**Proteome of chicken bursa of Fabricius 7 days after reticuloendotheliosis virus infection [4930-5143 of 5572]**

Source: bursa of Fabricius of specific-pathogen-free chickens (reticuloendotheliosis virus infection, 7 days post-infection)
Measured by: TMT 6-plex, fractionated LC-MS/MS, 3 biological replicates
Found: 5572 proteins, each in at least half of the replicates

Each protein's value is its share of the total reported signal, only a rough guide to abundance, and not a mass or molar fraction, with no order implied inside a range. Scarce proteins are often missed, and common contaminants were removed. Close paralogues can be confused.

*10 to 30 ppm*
Gene,Protein name
A0A1D5P469,WD_REPEATS_REGION domain-containing protein (Fragment)(predicted)
A0A1D5P6B0,Procollagen C-endopeptidase enhancer
A0A1D5PJ54,Metadherin(predicted)
A0A1L1RKV4,Ral GTPase activating protein catalytic alpha subunit 2(predicted)
A0A1L1RXS0,MHD domain-containing protein
A0A3Q2TXU7,Kininogen-1a (Fragment)(predicted)
A0A3Q2U1X8,Signal peptidase complex subunit 2(predicted)
A0A3Q2UBZ0,TFIIS N-terminal domain-containing protein
A0A3Q2UIZ8,Histone deacetylase 10(predicted)
A0A3Q3AG75,SHMT domain-containing protein(predicted)
A0A3Q3B2L3,Alpha-2-macroglobulin-like protein 1(predicted)
AAR2,AAR2 splicing factor(predicted)
ABI2,Abl interactor 2
ACOT4,BAAT_C domain-containing protein
ADI1,Acireductone dioxygenase
ALG5,ALG5 dolichyl-phosphate beta-glucosyltransferase
ALOX15B,Hydroperoxide isomerase ALOXE3(predicted)
AMPD3,AMP deaminase
angiopoietin-2B,Angiopoietin-2B
ARHGAP19,Rho GTPase-activating protein 19
ARSK,Arylsulfatase K
ATP23,Mitochondrial inner membrane protease ATP23
ATP8A1,Phospholipid-transporting ATPase
ATP9B,Phospholipid-transporting ATPase
ATR,ATR serine/threonine kinase
B4GALT4,"Beta-1,4-galactosyltransferase 4"
BARD1,BRCA1 associated RING domain 1(predicted)
BCKDHB,Transket_pyr domain-containing protein
BECN1,Beclin-1
BRAT1,BRCA1 associated ATM activator 1
C3H1ORF131,Chromosome 1 open reading frame 131(predicted)
C4HCXorf57,"RPA1 related single stranded DNA binding protein, X-linked"
C8orf59,Ribosomal biogenesis factor
CAMSAP2,Calmodulin regulated spectrin associated protein family member 2
CBFA2T3,Protein CBFA2T3
CD2,CD2 molecule(predicted)
CD248,CD93 molecule(predicted)
CD5,CD5 protein(predicted)
CD81,Tetraspanin
CENPV,GFA domain-containing protein
CES1L2,Carboxylic ester hydrolase
CHCHD6,MICOS complex subunit
CHMP5,Charged multivesicular body protein 5(predicted)
CIR1,Corepressor interacting with RBPJ 1
CLC2DL5,C-type lectin domain-containing protein
CLK4,CDC like kinase 4
COPS8,PCI domain-containing protein
CPB2,Carboxypeptidase B2
CRY1,Cryptochrome-1
CTPS2,CTP synthase 2
CYB561A3,Cytochrome b561 domain-containing protein
CYBA,Cytochrome b-245 light chain
DCP1B,Decapping mRNA 1B
DCTN6,Dynactin subunit 6(predicted)
DDX11,DEAD/H-box helicase 11
DENND6A,Protein DENND6A
DGKQ,Diacylglycerol kinase
DPH1,2-(3-amino-3-carboxypropyl)histidine synthase subunit 1
ENPP3,Ectonucleotide pyrophosphatase/phosphodiesterase 3
F1NIM1,Family with sequence similarity 174 member B
F1NIS2,Transmembrane protein 119
F1NK48,PH domain-containing protein
F9,Coagulation factor IX
FAM160B1,Family with sequence similarity 160 member B1
FAM63B,MINDY lysine 48 deubiquitinase 2
FANCA,Fanconi_A_N domain-containing protein
FAT4,FAT atypical cadherin 4
FCF1,FCF1 rRNA-processing protein
FLAD1,FAD synthase
FNIP1,Folliculin-interacting protein 1
FPGT,Fucokinase domain-containing protein
FRMD6,FERM domain containing 6
FUCA1,Alpha-L-fucosidase
GALNT10,Polypeptide N-acetylgalactosaminyltransferase
GBP4L,GB1/RHD3-type G domain-containing protein
GIF,Ribosomal_L16 domain-containing protein(predicted)
GRHPR,Glyoxylate and hydroxypyruvate reductase
GSTZ1,Glutathione S-transferase zeta 1(predicted)
GTF3C1,General transcription factor IIIC subunit 1
HAX1,HCLS1 associated protein X-1
HDAC8,Hist_deacetyl domain-containing protein
HEATR3,HEAT repeat containing 3(predicted)
HERPUD1,Homocysteine inducible ER protein with ubiquitin like domain 1
HMMR,Hyaluronan mediated motility receptor
HSF3,Heat shock factor protein 3
HSPBAP1,HSPB1 associated protein 1
HTATIP2,NAD(P)-bd_dom domain-containing protein
IBA57,Putative transferase CAF17(predicted)
IFRD1,IFR1 protein(predicted)
IMP3,IMP U3 small nucleolar ribonucleoprotein 3
INPPL1,Inositol polyphosphate phosphatase like 1
IPO13,Importin-13
IPO4,Uncharacterized protein
IPO8,Importin 8
ITPKA,Kinase
KATNA1,Katanin p60 ATPase-containing subunit A1
KAZN,"Kazrin, periplakin interacting protein"
KCTD15,KCTD15 transcript variant 2
KIF18B,Kinesin-like protein KIF18B
Kifbp,KIF-binding protein
KMT5A,SET domain-containing protein
KPNA1,Importin subunit alpha-5
KRT17,IF rod domain-containing protein
LAMTOR1,"Late endosomal/lysosomal adaptor, MAPK and MTOR activator 1"
LIMS2,LIM zinc finger domain containing 2
LIN9,DIRP domain-containing protein
LMF1,Lipase maturation factor
LOC100857331,Tapasin-related(predicted)
LOC100859645,Glutathione S-transferase alpha class A1.3(predicted)
LOC107050463,HIT-type domain-containing protein
LOC107056877,Abhydrolase domain containing 14B
Lpin1,Lipin 1
LRRK2,Leucine rich repeat kinase 2(predicted)
LRSAM1,Leucine rich repeat and sterile alpha motif containing 1
MAP3K3,Mitogen-activated protein kinase kinase kinase 3
MB21D1,Cyclic GMP-AMP synthase
MCTP1,Multiple C2 and transmembrane domain containing 1
MED22,Mediator of RNA polymerase II transcription subunit 22
MINA,Bifunctional lysine-specific demethylase and histidyl-hydroxylase
MOXD1,DBH-like monooxygenase protein 1
MRPL18,Mitochondrial ribosomal protein L18
MRPL37,Large ribosomal subunit protein mL37
MRPL48,Ribosomal_S10 domain-containing protein
MRPS18A,Mitochondrial ribosomal protein S18A(predicted)
MRPS2,Mitochondrial ribosomal protein S2
MRPS22,Mitochondrial ribosomal protein S22
MRPS26,Chicken-II-type gonadotropin-releasing hormone and full mitochondrial ribosomal protein S26 polycistronic type
MRVI1,Murine retrovirus integration site 1 homolog
NBN,Nibrin
NFI1,CTD small phosphatase-like protein
NFIB,Nuclear factor 1 B-type
NHSL2,NHS like 2
NOTCH1,Notch receptor 1(predicted)
NOXA1,NADPH oxidase activator 1
NPNT,Nephronectin
NR2C2,Nuclear receptor subfamily 2 group C member 2
NR2F6,Nuclear receptor subfamily 2 group F member 6
NRBP1,Protein kinase domain-containing protein
Nsl1/DC31,Nsl1 protein
ORC5,AAA_16 domain-containing protein
PABPC4,Polyadenylate-binding protein
PANK3,Pantothenate kinase 3
PDE3B,Phosphodiesterase
PDK1,Protein-serine/threonine kinase
PDXP,Pyridoxal phosphatase
PHKB,Phosphorylase b kinase regulatory subunit
PHLDB1,Pleckstrin homology like domain family B member 1
PHPT1,Phosphohistidine phosphatase 1(predicted)
PLCH2,Phosphoinositide phospholipase C
PLEKHO1,Pleckstrin homology domain-containing family O member 1
PLXND1,Plexin D1
PMVK,Phosphomevalonate kinase
POC5,Centrosomal protein POC5(predicted)
POMGNT1,"Protein O-linked mannose N-acetylglucosaminyltransferase 1 (beta 1,2-)"
PPP1R12B,Protein phosphatase 1 regulatory subunit
PRAM1,hSH3 domain-containing protein
PTDSS1,Phosphatidylserine synthase 1
PTS,6-pyruvoyltetrahydropterin synthase
Q03696,Neuronal-glial cell adhesion molecule
RAB5A,Ras-related protein Rab-5A(predicted)
RBMS3,RNA binding motif single stranded interacting protein 3
RCJMB04_12m8,Ashwin
RELL1,RELT-like protein 1
RGS10,Regulator of G protein signaling 10
RHBDF1,Rhomboid 5 homolog 1
RHOT1,Mitochondrial Rho GTPase 1
RIN2,Ras and Rab interactor 2
SAV1,Salvador family WW domain containing protein 1
SEC11A,Signal peptidase complex catalytic subunit SEC11
SELENOO,Selenoprotein O(predicted)
SEMA7A,Sema domain-containing protein
SEPT12,Septin 12
SERINC3,Serine incorporator 3(predicted)
SFXN2,Sidoreflexin
SFXN4,Sideroflexin 4
SIGMAR1,Sigma non-opioid intracellular receptor 1
SINHCAF,SIN3-HDAC complex-associated factor
SLC15A4,Solute carrier family 15 member 4
SLC25A10,Solute carrier family 25 member 10
SLC26A5,Prestin
SMARCAL1,"SWI/SNF related, matrix associated, actin dependent regulator of chromatin, subfamily a like 1(predicted)"
SMYD2,N-lysine methyltransferase SMYD2
SNIP1,Smad nuclear interacting protein 1
SPAG1,Sperm associated antigen 1(predicted)
SPATA5,Spermatogenesis associated 5
SPHK1,Sphingosine kinase 1
TAF8,Transcription initiation factor TFIID subunit 8
TBC1D24,TBC1 domain family member 24 (Fragment)(predicted)
TLK1,Tousled like kinase 1
TMCO7,Transport and golgi organization 6 homolog
TMED5,GOLD domain-containing protein
TMEM154,Transmembrane protein 154
TMEM168,Transmembrane protein 168
TMEM222,Transmembrane protein 222
TMEM231,Transmembrane protein 231
TNFAIP8L3,TNF alpha induced protein 8 like 3
TRAF2,TNF receptor-associated factor
TUBGCP2,Gamma-tubulin complex component
UCK2,Uridine-cytidine kinase
ULK3,Serine/threonine-protein kinase ULK3
UQCC1,Ubiquinol-cytochrome c reductase complex assembly factor 1(predicted)
UQCRQ,Ubiquinol-cytochrome c reductase complex III subunit VII
VGLL4,Vestigial like family member 4(predicted)
VSIG10,V-set and immunoglobulin domain containing 10
VSIG4,V-set and immunoglobulin domain containing 4
WASF3,Wiskott-Aldrich syndrome protein family member
WBSCR22,Putative 18S rRNA (Guanine-N(7))-methyltransferase(predicted)
WDR20,WD repeat domain 20
WDR7,WD repeat domain 7
ZEB2,Zinc finger E-box binding homeobox 2(predicted)
ZFYVE16,Zinc finger FYVE domain-containing protein
ZNF407,Zinc finger protein 407
ZNF652,Zinc finger protein 652
ZZZ3,ZZ-type zinc finger-containing protein 3 (Fragment)(predicted)